## PALM2AKAP2 (PALM2-AKAP2 fusion) in Sus scrofa

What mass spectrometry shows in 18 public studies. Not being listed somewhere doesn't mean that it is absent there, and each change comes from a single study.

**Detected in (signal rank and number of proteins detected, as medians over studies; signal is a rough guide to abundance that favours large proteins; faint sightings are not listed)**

* lung: no. 220 of 4600 (1 study)
* lung: no. 280 of 4200 (2 studies, 170 to 380)
* lung lower lobe: no. 260 of 3200 (1 study)
* lung upper lobe: no. 270 of 2900 (1 study)
* glomerulus: no. 270 of 1400 (1 study)
* IPEC-J2 cells: no. 480 of 2000 (1 study)
* endometrium: no. 970 of 5100 (1 study)
* IPEC-J2 cells (Sus scrofa with Salmonella enterica): no. 720 of 2100 (1 study)
* skeletal muscle: no. 510 of 780 (1 study)
* cerebral cortex: no. 1500 of 4600 (1 study)
* airway leukocytes: no. 1100 of 2400 (1 study)
* caudate nucleus: no. 1800 of 5100 (1 study)
* longissimus dorsi muscle: no. 2100 of 5100 (1 study)
* heart left ventricle: no. 1800 of 3500 (1 study)
* heart: no. 1600 of 2400 (1 study)
* kidney: no. 1900 of 3300 (1 study)
* granulosa cells: no. 2000 of 3100 (1 study)
* liver: no. 2800 of 5600 (1 study)
* anterior pituitary cells: no. 3400 of 6400 (1 study)
* pancreas: no. 4300 of 6500 (2 studies, 3900 to 4800)

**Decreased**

* 6 months vs 0 months old, large-body Lijiang pigs — longissimus dorsi muscle of large-body Lijiang pigs — 2.1-fold (n=3)
* 6 months vs 0 months old, small-body Lijiang pigs — longissimus dorsi muscle of small-body Lijiang pigs — 1.5-fold (n=3)